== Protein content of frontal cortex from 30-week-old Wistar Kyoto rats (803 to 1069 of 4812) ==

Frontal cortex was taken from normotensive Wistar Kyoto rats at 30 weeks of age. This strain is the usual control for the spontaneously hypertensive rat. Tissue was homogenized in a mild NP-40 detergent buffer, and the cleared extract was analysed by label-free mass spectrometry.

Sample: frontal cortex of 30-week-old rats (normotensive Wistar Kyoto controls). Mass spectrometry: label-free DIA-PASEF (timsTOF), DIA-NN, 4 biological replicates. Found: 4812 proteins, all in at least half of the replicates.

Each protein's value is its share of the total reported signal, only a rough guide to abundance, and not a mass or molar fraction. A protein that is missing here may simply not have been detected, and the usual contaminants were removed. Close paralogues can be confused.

* Rps28 | 250 ppm
* Gnb3 | 250 ppm
* Bdh1 | 250 ppm
* Adap1 | 250 ppm
* Coro1b | 250 ppm
* Naxd | 250 ppm
* Itpka | 250 ppm
* Pitpnm2 | 250 ppm
* Gas7 | 250 ppm
* Ywhab | 250 ppm
* Wasf1 | 250 ppm
* Tsn | 250 ppm
* Ap3d1 | 250 ppm
* Sec31a | 250 ppm
* Appl1 | 240 ppm
* Pfkl | 240 ppm
* Cdk5 | 240 ppm
* Arl6 | 240 ppm
* Rap2b | 240 ppm
* Celf2 | 240 ppm
* Dlg2 | 240 ppm
* Arpp19 | 240 ppm
* Ank3 | 240 ppm
* Actr2 | 240 ppm
* Dnajc6 | 240 ppm
* G6pdx | 240 ppm
* Sgip1 | 240 ppm
* Rab35 | 240 ppm
* Dyrk1a | 240 ppm
* Vps26b | 240 ppm
* Sec14l2 | 240 ppm
* Pdap1 | 240 ppm
* Grm3 | 240 ppm
* Adam23 | 240 ppm
* Psmd1 | 240 ppm
* Cttnbp2 | 240 ppm
* Prkcsh | 240 ppm
* Psmb4 | 240 ppm
* Fahd1 | 240 ppm
* Adh5 | 240 ppm
* Acad9 | 240 ppm
* Ggt7 | 240 ppm
* Dclk2 | 240 ppm
* Gsta4 | 240 ppm
* Psmd6 | 240 ppm
* Apc | 240 ppm
* Scg2 | 240 ppm
* Mbnl2 | 240 ppm
* Dpp3 | 240 ppm
* Rufy3 | 230 ppm
* Rps11 | 230 ppm
* Vdac3 | 230 ppm
* Arhgef2 | 230 ppm
* Rps15a | 230 ppm
* Rpl23a | 230 ppm
* Rpl14 | 230 ppm
* Psap | 230 ppm
* Gnaz | 230 ppm
* Ewsr1 | 230 ppm
* Tbca | 230 ppm
* Prkcd | 230 ppm
* Epm2aip1 | 230 ppm
* Acp1 | 230 ppm
* Cavin1 | 230 ppm
* Por | 230 ppm
* Ube2o | 230 ppm
* Gng13 | 230 ppm
* Pcsk1n | 230 ppm
* Psmf1 | 230 ppm
* Fam98a | 230 ppm
* Usp9x | 230 ppm
* Tpm2 | 230 ppm
* Tars1 | 230 ppm
* Atic | 230 ppm
* Ehd1 | 230 ppm
* Ociad2 | 230 ppm
* Vim | 230 ppm
* Lrrc47 | 230 ppm
* Snd1 | 230 ppm
* Slc4a4 | 230 ppm
* L1cam | 230 ppm
* Ndufb9 | 230 ppm
* Psmc2 | 230 ppm
* Hebp1 | 230 ppm
* Ndufb8 | 230 ppm
* Srsf1 | 230 ppm
* Timm13 | 230 ppm
* Trim2 | 220 ppm
* Pls3 | 220 ppm
* Pnp | 220 ppm
* Nutf2 | 220 ppm
* Myo5a | 220 ppm
* Hace1 | 220 ppm
* Cops8 | 220 ppm
* Ppa2 | 220 ppm
* Txnrd1 | 220 ppm
* Pde1b | 220 ppm
* Cct4 | 220 ppm
* Nptx1 | 220 ppm
* Gpd2 | 220 ppm
* Lrrc59 | 220 ppm
* Cttn | 220 ppm
* Gsn | 220 ppm
* Aldh1b1 | 220 ppm
* Tiprl | 220 ppm
* Stx12 | 220 ppm
* Ddx3x | 220 ppm
* Ndufb3 | 220 ppm
* Dnaja1 | 220 ppm
* Atp5f1d | 220 ppm
* Rps16 | 220 ppm
* Acss1 | 220 ppm
* Cisd3 | 220 ppm
* Kyat1 | 220 ppm
* Acyp1 | 220 ppm
* Rpl27 | 220 ppm
* Kif21a | 220 ppm
* Aldh1l1 | 220 ppm
* RGD1563861 | 220 ppm
* Lonp1 | 220 ppm
* Hnrnpa3 | 220 ppm
* Elob | 210 ppm
* Cdc37 | 210 ppm
* Blvra | 210 ppm
* Nudt11 | 210 ppm
* Relch | 210 ppm
* Commd3 | 210 ppm
* Xpnpep1 | 210 ppm
* Dynlrb1 | 210 ppm
* Rplp0 | 210 ppm
* Eipr1 | 210 ppm
* Ppp1r1a | 210 ppm
* Opcml | 210 ppm
* Strap | 210 ppm
* ENSRNOG00000062828 | 210 ppm
* Slc6a1 | 210 ppm
* Ston2 | 210 ppm
* Slc6a9 | 210 ppm
* Pde1a | 210 ppm
* Hspa1a/Hspa1b | 210 ppm
* Mpst | 210 ppm
* Dag1 | 210 ppm
* Slc27a4 | 210 ppm
* Ehd3 | 210 ppm
* Tbcb | 210 ppm
* Cops5 | 210 ppm
* Mink1 | 210 ppm
* Rplp2 | 210 ppm
* Plch2 | 210 ppm
* Ak5 | 210 ppm
* Rps13 | 210 ppm
* Enah | 210 ppm
* Capn2 | 210 ppm
* Cbr1 | 210 ppm
* Ube2e1 | 210 ppm
* Rad23b | 210 ppm
* Pitpnm1 | 210 ppm
* Cdc42bpb | 210 ppm
* Isyna1 | 210 ppm
* Chordc1 | 210 ppm
* Plcd1 | 210 ppm
* Phyhipl | 210 ppm
* Atp1b3 | 210 ppm
* Slc2a1 | 210 ppm
* Arl3 | 210 ppm
* Rap1gap | 210 ppm
* Slc32a1 | 210 ppm
* Aldh4a1 | 210 ppm
* Timm9 | 210 ppm
* Gmfb | 210 ppm
* Rasal1 | 210 ppm
* Apoo | 200 ppm
* Ndufs5 | 200 ppm
* Eif3a | 200 ppm
* Nefl | 200 ppm
* Atp5mpl | 200 ppm
* Them4 | 200 ppm
* Etfa | 200 ppm
* Tuba8 | 200 ppm
* Lmna | 200 ppm
* Gad2 | 200 ppm
* Psmd2 | 200 ppm
* Gspt1 | 200 ppm
* Ermn | 200 ppm
* Sgta | 200 ppm
* Ngef | 200 ppm
* Anxa2 | 200 ppm
* Fam49a | 200 ppm
* Lrrc57 | 200 ppm
* Ndufb1 | 200 ppm
* Csde1 | 200 ppm
* Crip2 | 200 ppm
* Aco1 | 200 ppm
* Etf1 | 200 ppm
* Psma7 | 200 ppm
* Tor1aip1 | 200 ppm
* Tmed9 | 200 ppm
* Snx6 | 200 ppm
* Cntnap2 | 200 ppm
* Hnrnpm | 200 ppm
* Ppa1 | 200 ppm
* Itih3 | 200 ppm
* Srsf7 | 200 ppm
* Selenbp1 | 200 ppm
* Cst3 | 200 ppm
* Copz1 | 200 ppm
* Snx3 | 200 ppm
* Eif3i | 200 ppm
* Ampd2 | 200 ppm
* Gstt3 | 200 ppm
* Ivd | 200 ppm
* Flot2 | 200 ppm
* Ppp5c | 200 ppm
* Eif3g | 200 ppm
* Nlgn3 | 200 ppm
* Cacybp | 200 ppm
* Eef1b2 | 200 ppm
* Uqcr10 | 200 ppm
* Add3 | 200 ppm
* Pgm2l1 | 190 ppm
* Nucb1 | 190 ppm
* Psmc4 | 190 ppm
* Adam11 | 190 ppm
* Csnk2b | 190 ppm
* Cd44 | 190 ppm
* Pclo | 190 ppm
* Mapre1 | 190 ppm
* Prepl | 190 ppm
* Mars1 | 190 ppm
* Prep | 190 ppm
* Rpl36 | 190 ppm
* Ipo5 | 190 ppm
* Ndufa8 | 190 ppm
* Nono | 190 ppm
* Birc6 | 190 ppm
* Apeh | 190 ppm
* Sec23a | 190 ppm
* Tsr2 | 190 ppm
* Acan | 190 ppm
* Septin2 | 190 ppm
* Bphl | 190 ppm
* Ptprs | 190 ppm
* Gphn | 190 ppm
* Rps5 | 190 ppm
* Bcs1l | 190 ppm
* Kif1a | 190 ppm
* Wbp2 | 190 ppm
* Lrpprc | 190 ppm
* Tsg101 | 190 ppm
* Folh1 | 190 ppm
* Atp8a1 | 190 ppm
* Tubb6 | 190 ppm
* Zwint | 190 ppm
* Tp53i11 | 190 ppm
* Rps2 | 190 ppm
* Slc6a17 | 190 ppm
* Anxa7 | 190 ppm
* Plxnb1 | 190 ppm
* Ube3c | 190 ppm
* Gstk1 | 190 ppm
* Czib | 190 ppm
* Pcca | 190 ppm
* Ptpa | 190 ppm
* Nbea | 190 ppm
* Psmb7 | 190 ppm
* Trim28 | 190 ppm
* Vcl | 190 ppm